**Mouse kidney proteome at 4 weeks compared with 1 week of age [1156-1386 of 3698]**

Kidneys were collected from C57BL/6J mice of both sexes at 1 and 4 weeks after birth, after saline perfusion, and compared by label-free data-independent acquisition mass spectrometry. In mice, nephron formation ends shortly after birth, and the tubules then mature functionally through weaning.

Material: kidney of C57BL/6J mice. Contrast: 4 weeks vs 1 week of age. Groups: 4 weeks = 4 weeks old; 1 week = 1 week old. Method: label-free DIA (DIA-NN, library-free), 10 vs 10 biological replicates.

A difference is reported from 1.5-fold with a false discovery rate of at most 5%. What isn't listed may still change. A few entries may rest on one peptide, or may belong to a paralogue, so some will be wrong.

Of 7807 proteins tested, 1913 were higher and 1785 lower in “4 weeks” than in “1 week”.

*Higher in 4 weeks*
Gene	Accession	Description	Factor
Abca9	Q8K449	ATP-binding cassette sub-family A member 9	2.9×
Decr1	Q9CQ62	2,4-dienoyl-CoA reductase [(3E)-enoyl-CoA-producing], mitochondrial	2.9×
Pdha1	P35486	Pyruvate dehydrogenase E1 component subunit alpha, somatic form, mitochondrial	2.9×
Atp11a	P98197	Phospholipid-transporting ATPase IH	2.9×
Cwh43	Q91YL7	PGAP2-interacting protein	2.9×
Atp5f1d	Q9D3D9	ATP synthase F(1) complex subunit delta, mitochondrial	2.9×
Ifi211	P0DOV1	Interferon-activable protein 211	2.9×
Abcg2	Q7TMS5	Broad substrate specificity ATP-binding cassette transporter ABCG2	2.9×
Timp3	P39876	Metalloproteinase inhibitor 3	2.9×
Mmut	P16332	Methylmalonyl-CoA mutase, mitochondrial	2.9×
Acsl1	P41216	Long-chain-fatty-acid--CoA ligase 1	2.9×
Hapln1	Q9QUP5	Hyaluronan and proteoglycan link protein 1	2.9×
Atp5mj	P56379	ATP synthase F(0) complex subunit j, mitochondrial	2.9×
Mbd1	Q9Z2E2	Methyl-CpG-binding domain protein 1	2.9×
Echdc1	Q9D9V3	Ethylmalonyl-CoA decarboxylase	2.9×
Oxnad1	Q8VE38	Oxidoreductase NAD-binding domain-containing protein 1	2.9×
Ckmt1	P30275	Creatine kinase U-type, mitochondrial	2.9×
Cryl1	Q99KP3	Lambda-crystallin homolog	2.9×
Tap2	P36371	Antigen peptide transporter 2	2.9×
Ndufaf6	A2AIL4	NADH dehydrogenase (ubiquinone) complex I, assembly factor 6	2.9×
Mtarc2	Q922Q1	Mitochondrial amidoxime reducing component 2	2.9×
Chpt1	Q8C025	Cholinephosphotransferase 1	2.9×
Flt3	Q00342	Receptor-type tyrosine-protein kinase FLT3	2.9×
Ndufa9	Q9DC69	NADH dehydrogenase [ubiquinone] 1 alpha subcomplex subunit 9, mitochondrial	2.9×
Ak2	Q9WTP6	Adenylate kinase 2, mitochondrial	2.9×
Glyctk	Q8QZY2	Glycerate kinase	2.9×
Mtch2	Q791V5	Mitochondrial carrier homolog 2	2.9×
Shpk	Q9D5J6	Sedoheptulokinase	2.9×
Parpbp	Q6IRT3	PCNA-interacting partner	2.9×
Slc5a12	Q49B93	Sodium-coupled monocarboxylate transporter 2	2.9×
Slc25a5	P51881	ADP/ATP translocase 2	2.9×
Fmo2	Q8K2I3	Dimethylaniline monooxygenase [N-oxide-forming] 2	2.8×
Tmem68	Q9D850	DGAT1/2-independent enzyme synthesizing storage lipids	2.8×
Pm20d1	Q8C165	N-fatty-acyl-amino acid synthase/hydrolase PM20D1	2.8×
Scp2	P32020	Sterol carrier protein 2	2.8×
Vil1	Q62468	Villin-1	2.8×
Ccdc144b	E9PVZ3	Coiled-coil domain-containing 144B	2.8×
Rmdn3	Q3UJU9	Regulator of microtubule dynamics protein 3	2.8×
Atp5po	Q9DB20	ATP synthase peripheral stalk subunit OSCP, mitochondrial	2.8×
Acss2	Q9QXG4	Acetyl-coenzyme A synthetase, cytoplasmic	2.8×
Fech	P22315	Ferrochelatase, mitochondrial	2.8×
Lrrc19	Q8BZT5	Leucine-rich repeat-containing protein 19	2.8×
Pdhb	Q9D051	Pyruvate dehydrogenase E1 component subunit beta, mitochondrial	2.8×
Dnajc12	Q9R022	DnaJ homolog subfamily C member 12	2.8×
Atp5f1c	Q91VR2	ATP synthase F(1) complex subunit gamma, mitochondrial	2.8×
Acad8	Q9D7B6	Isobutyryl-CoA dehydrogenase, mitochondrial	2.8×
Flvcr2	Q91X85	Choline/ethanolamine transporter FLVCR2	2.8×
Comtd1	Q8BIG7	Catechol O-methyltransferase domain-containing protein 1	2.8×
Slc3a1	Q91WV7	Amino acid transporter heavy chain SLC3A1	2.8×
Cmpk2	Q3U5Q7	UMP-CMP kinase 2, mitochondrial	2.8×
Mtnd1	P03888	NADH-ubiquinone oxidoreductase chain 1	2.8×
Fmo1	P50285	Flavin-containing monooxygenase 1	2.8×
Sirt3	Q8R104	NAD-dependent protein deacetylase sirtuin-3	2.8×
Emb	P21995	Embigin	2.8×
Q8VE95	Q8VE95	UPF0598 protein C8orf82 homolog	2.8×
Acat1	Q8QZT1	Acetyl-CoA acetyltransferase, mitochondrial	2.8×
Gsta2	P10648	Glutathione S-transferase A2	2.8×
Cmbl	Q8R1G2	Carboxymethylenebutenolidase homolog	2.8×
Hk1	P17710	Hexokinase-1	2.8×
Atp6v1g1	Q9CR51	V-type proton ATPase subunit G 1	2.8×
Atp5pb	Q9CQQ7	ATP synthase peripheral stalk subunit b, mitochondrial	2.8×
Atp6v0a4	Q920R6	V-type proton ATPase 116 kDa subunit a 4	2.8×
Ca2	P00920	Carbonic anhydrase 2	2.8×
Chac2	Q9CQG1	Putative glutathione-specific gamma-glutamylcyclotransferase 2	2.8×
Mdh1	P14152	Malate dehydrogenase, cytoplasmic	2.8×
Ndufb1	P0DN34	NADH dehydrogenase [ubiquinone] 1 beta subcomplex subunit 1	2.8×
Slc35d1	A2AKQ0	Nucleotide sugar transporter SLC35D1	2.8×
Ppif	Q99KR7	Peptidyl-prolyl cis-trans isomerase F, mitochondrial	2.8×
Ndufa3	Q9CQ91	NADH dehydrogenase [ubiquinone] 1 alpha subcomplex subunit 3	2.8×
Ttll11	A4Q9F4	Tubulin polyglutamylase TTLL11	2.8×
Atp5me	Q06185	ATP synthase F(0) complex subunit e, mitochondrial	2.8×
Atp5f1a	Q03265	ATP synthase F(1) complex subunit alpha, mitochondrial	2.8×
Pdhx	Q8BKZ9	Pyruvate dehydrogenase protein X component, mitochondrial	2.8×
Cnnm4	Q69ZF7	Metal transporter CNNM4	2.8×
Ndufab1	Q9CR21	Acyl carrier protein, mitochondrial	2.8×
Cyct	P00015	Cytochrome c, testis-specific	2.8×
Parp3	Q3ULW8	Protein mono-ADP-ribosyltransferase PARP3	2.8×
Nipsnap1	O55125	Protein NipSnap homolog 1	2.8×
Ndufa7	Q9Z1P6	NADH dehydrogenase [ubiquinone] 1 alpha subcomplex subunit 7	2.8×
Gpd1	P13707	Glycerol-3-phosphate dehydrogenase [NAD(+)], cytoplasmic	2.7×
Idh2	P54071	Isocitrate dehydrogenase [NADP], mitochondrial	2.7×
Opa1	P58281	Dynamin-like GTPase OPA1, mitochondrial	2.7×
Csad	Q9DBE0	Cysteine sulfinic acid decarboxylase	2.7×
Adck1	Q9D0L4	AarF domain-containing protein kinase 1	2.7×
Uqcr11	Q9CPX8	Cytochrome b-c1 complex subunit 10	2.7×
Fn3k	Q9ER35	Fructosamine-3-kinase	2.7×
Hsd17b8	P50171	(3R)-3-hydroxyacyl-CoA dehydrogenase	2.7×
Pnpla2	Q8BJ56	Patatin-like phospholipase domain-containing protein 2	2.7×
Ndufb2	Q9CPU2	NADH dehydrogenase [ubiquinone] 1 beta subcomplex subunit 2, mitochondrial	2.7×
Epb41	P48193	Protein 4.1	2.7×
Uqcr10	Q8R1I1	Cytochrome b-c1 complex subunit 9	2.7×
Mtnd5	P03921	NADH-ubiquinone oxidoreductase chain 5	2.7×
Cd82	P40237	CD82 antigen	2.7×
Slit3	Q9WVB4	Slit homolog 3 protein	2.7×
Plpbp	Q9Z2Y8	Pyridoxal phosphate homeostasis protein	2.7×
Tmem256	Q5F285	Transmembrane protein 256	2.7×
Bsnd	Q8VIM4	Barttin	2.7×
Lypla1	P97823	Acyl-protein thioesterase 1	2.7×
Mtx2	O88441	Metaxin-2	2.7×
Emc9	Q9DB76	ER membrane protein complex subunit 9	2.7×
Pck1	Q9Z2V4	Phosphoenolpyruvate carboxykinase, cytosolic [GTP]	2.7×
Ahcyl2	Q68FL4	Putative adenosylhomocysteinase 3	2.7×
Fhit	O89106	Bis(5'-adenosyl)-triphosphatase	2.7×
Cs	Q9CZU6	Citrate synthase, mitochondrial	2.7×
Dhrs4	Q99LB2	Dehydrogenase/reductase SDR family member 4	2.7×
Dynlt3	P56387	Dynein light chain Tctex-type 3	2.7×
Bola3	Q8CEI1	BolA-like protein 3	2.7×
Slc25a22	Q9D6M3	Mitochondrial glutamate carrier 1	2.7×
F5	O88783	Coagulation factor V	2.7×
Fh	P97807	Fumarate hydratase, mitochondrial	2.7×
Chchd4	Q8VEA4	Mitochondrial intermembrane space import and assembly protein 40	2.7×
Ugt2b34	Q8K154	UDP-glucuronosyltransferase	2.7×
C1ra	Q8CG16	Complement C1r-A subcomponent	2.7×
Mdh2	P08249	Malate dehydrogenase, mitochondrial	2.7×
Polr3d	Q91WD1	DNA-directed RNA polymerase III subunit RPC4	2.7×
Gclc	P97494	Glutamate--cysteine ligase catalytic subunit	2.7×

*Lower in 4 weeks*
Symbol	Accession	Protein	Factor
Sh3bp1	P55194	SH3 domain-binding protein 1	2.2×
Ints1	Q6P4S8	Integrator complex subunit 1	2.2×
Nrm	Q8VC65	Nurim	2.2×
Msrb3	Q8BU85	Methionine-R-sulfoxide reductase B3, mitochondrial	2.2×
Mta1	Q8K4B0	Metastasis-associated protein MTA1	2.2×
Tex10	Q3URQ0	Testis-expressed protein 10	2.2×
Rfc4	Q99J62	Replication factor C subunit 4	2.2×
Pbdc1	Q9D0B6	Protein PBDC1	2.2×
Senp7	Q8BUH8	Sentrin-specific protease 7	2.2×
Ibtk	Q6ZPR6	Inhibitor of Bruton tyrosine kinase	2.2×
Kin	Q8K339	DNA/RNA-binding protein KIN17	2.2×
Trp53i11	Q4QQM4	Tumor protein p53-inducible protein 11	2.2×
Tbp	P29037	TATA-box-binding protein	2.2×
Soat1	Q61263	Sterol O-acyltransferase 1	2.2×
Rcbtb2	Q99LJ7	RCC1 and BTB domain-containing protein 2	2.2×
Anapc5	Q8BTZ4	Anaphase-promoting complex subunit 5	2.2×
Gxylt1	Q3UHH8	Glucoside xylosyltransferase 1	2.2×
Tut1	Q8R3F9	Speckle targeted PIP5K1A-regulated poly(A) polymerase	2.2×
Hnrnph1	O35737	Heterogeneous nuclear ribonucleoprotein H	2.2×
Cks2	P56390	Cyclin-dependent kinases regulatory subunit 2	2.2×
Sh3gl1	Q62419	Endophilin-A2	2.2×
Cwc27	Q3TKY6	Spliceosome-associated protein CWC27 homolog	2.1×
Fbln5	Q9WVH9	Fibulin-5	2.1×
Ubap2	Q91VX2	Ubiquitin-associated protein 2	2.1×
Ackr3	P56485	Atypical chemokine receptor 3	2.1×
Anapc11	Q9CPX9	Anaphase-promoting complex subunit 11	2.1×
Ube2e3	P52483	Ubiquitin-conjugating enzyme E2 E3	2.1×
Ncbp3	Q8BZR9	Nuclear cap-binding protein subunit 3	2.1×
Parn	Q8VDG3	Poly(A)-specific ribonuclease PARN	2.1×
Mxra8	Q9DBV4	Matrix remodeling-associated protein 8	2.1×
Ints10	Q8K2A7	Integrator complex subunit 10	2.1×
Gtf2i	Q9ESZ8	General transcription factor II-I	2.1×
Fip1l1	Q9D824	Pre-mRNA 3'-end-processing factor FIP1	2.1×
Tcerg1	Q8CGF7	Transcription elongation regulator 1	2.1×
Zfp62	Q8C827	Zinc finger protein 62	2.1×
Cdc23	Q8BGZ4	Cell division cycle protein 23 homolog	2.1×
Dsc1	P55849	Desmocollin-1	2.1×
Tspan6	O70401	Tetraspanin-6	2.1×
Cttnbp2nl	Q99LJ0	CTTNBP2 N-terminal-like protein	2.1×
Map4k5	Q8BPM2	Mitogen-activated protein kinase kinase kinase kinase 5	2.1×
Arhgef40	Q3UPH7	Rho guanine nucleotide exchange factor 40	2.1×
Gabpb1	Q00420	GA-binding protein subunit beta-1	2.1×
C2	P21180	Complement C2	2.1×
Cdc16	Q8R349	Cell division cycle protein 16 homolog	2.1×
Slc39a10	Q6P5F6	Zinc transporter ZIP10	2.1×
Cyp2s1	Q9DBX6	Cytochrome P450 2S1	2.1×
Cwc15	Q9JHS9	Spliceosome-associated protein CWC15 homolog	2.1×
Ilf2	Q9CXY6	Interleukin enhancer-binding factor 2	2.1×
Pdlim4	P70271	PDZ and LIM domain protein 4	2.1×
Ubtf	P25976	Nucleolar transcription factor 1	2.1×
Nom1	Q3UFM5	Nucleolar MIF4G domain-containing protein 1	2.1×
Rbm12	Q8R4X3	RNA-binding protein 12	2.1×
Rtf1	A2AQ19	RNA polymerase-associated protein RTF1 homolog	2.1×
Irf2bp2	E9Q1P8	Interferon regulatory factor 2-binding protein 2	2.1×
Arid1a	A2BH40	AT-rich interactive domain-containing protein 1A	2.1×
Cbx1	P83917	Chromobox protein homolog 1	2.1×
Qki	Q9QYS9	KH domain-containing RNA-binding protein QKI	2.1×
Ddx51	Q6P9R1	ATP-dependent RNA helicase DDX51	2.1×
Lmnb1	P14733	Lamin-B1	2.1×
Cd93	O89103	Complement component C1q receptor	2.1×
Znf787	Q8BIF9	Zinc finger protein 787	2.1×
Mov10	P23249	Putative helicase MOV-10	2.1×
Znf652	Q5DU09	Zinc finger protein 652	2.1×
Flna	Q8BTM8	Filamin-A	2.1×
Sumo3	Q9Z172	Small ubiquitin-related modifier 3	2.1×
Larp7	Q05CL8	La-related protein 7	2.1×
Mthfr	Q9WU20	Methylenetetrahydrofolate reductase (NADPH)	2.1×
Fubp3	Q3TIX6	Far upstream element (FUSE)-binding protein 3	2.1×
Sap30bp	Q02614	SAP30-binding protein	2.1×
Parp1	P11103	Poly [ADP-ribose] polymerase 1	2.1×
Pde3a	Q9Z0X4	cGMP-inhibited 3',5'-cyclic phosphodiesterase 3A	2.1×
Smarcd3	Q6P9Z1	SWI/SNF-related matrix-associated actin-dependent regulator of chromatin subfamily D member 3	2.1×
Hgh1	Q8C3I8	Protein HGH1 homolog	2.1×
Ten1	Q9D7K2	CST complex subunit TEN1	2.1×
Ep400	Q8CHI8	E1A-binding protein p400	2.1×
Med14	A2ABV5	Mediator of RNA polymerase II transcription subunit 14	2.1×
H2ac4/H2ac6/H2ac7/…	C0HKE1	Histone H2A type 1-B	2.1×
Homer1	Q9Z2Y3	Homer protein homolog 1	2.1×
Hmgb3	O54879	High mobility group protein B3	2.1×
Pla1a	Q8VI78	Phospholipase A1 member A	2.1×
Cxxc5	Q91WA4	CXXC-type zinc finger protein 5	2.1×
Lrp1	Q91ZX7	Prolow-density lipoprotein receptor-related protein 1	2.1×
Tubb6	Q922F4	Tubulin beta-6 chain	2.1×
Grin3a	A2AIR5	Glutamate receptor ionotropic, NMDA 3A	2.1×
Ift27	Q9D0P8	Intraflagellar transport protein 27 homolog	2.1×
Bysl	O54825	Bystin	2.1×
Shfl	Q8CAK3	Shiftless antiviral inhibitor of ribosomal frameshifting protein homolog	2.1×
Hdac8	Q8VH37	Histone deacetylase 8	2.1×
Ipo4	Q8VI75	Importin-4	2.1×
Ppwd1	Q8CEC6	Peptidylprolyl isomerase domain and WD repeat-containing protein 1	2.1×
Setdb1	O88974	Histone-lysine N-methyltransferase SETDB1	2.1×
Smarcb1	Q9Z0H3	SWI/SNF-related matrix-associated actin-dependent regulator of chromatin subfamily B member 1	2.1×
Ep300	B2RWS6	Histone acetyltransferase p300	2.1×
Lama4	P97927	Laminin subunit alpha-4	2.1×
Fubp1	Q91WJ8	Far upstream element-binding protein 1	2.1×
Xiap	Q60989	E3 ubiquitin-protein ligase XIAP	2.1×
Gtf2e2	Q9D902	General transcription factor IIE subunit 2	2.1×
Med20	Q9R0X0	Mediator of RNA polymerase II transcription subunit 20	2.1×
Gucy1a1	Q9ERL9	Guanylate cyclase soluble subunit alpha-1	2.1×
Smndc1	Q8BGT7	Survival of motor neuron-related-splicing factor 30	2.1×
Bcl7c	O08664	B-cell CLL/lymphoma 7 protein family member C	2.1×
Znf318	Q99PP2	Zinc finger protein 318	2.1×
Pus7	Q91VU7	Pseudouridylate synthase 7 homolog	2.1×
Ints5	Q8CHT3	Integrator complex subunit 5	2.1×
Raly	Q64012	RNA-binding protein Raly	2.1×
Pacs1	Q8K212	Phosphofurin acidic cluster sorting protein 1	2.1×
Lxn	P70202	Latexin	2.1×
Tmed3	Q78IS1	Transmembrane emp24 domain-containing protein 3	2.1×
Trdmt1	O55055	tRNA (cytosine(38)-C(5))-methyltransferase	2.1×
Rbbp7	Q60973	Histone-binding protein RBBP7	2.1×
Thrap3	Q569Z6	Thyroid hormone receptor-associated protein 3	2.1×
Smchd1	Q6P5D8	Structural maintenance of chromosomes flexible hinge domain-containing protein 1	2.1×
Gtf3c3	Q3TMP1	General transcription factor IIIC, polypeptide 3	2.1×
Heatr1	G3X9B1	HEAT repeat-containing protein 1	2.1×
Gpc1	Q9QZF2	Glypican-1	2.1×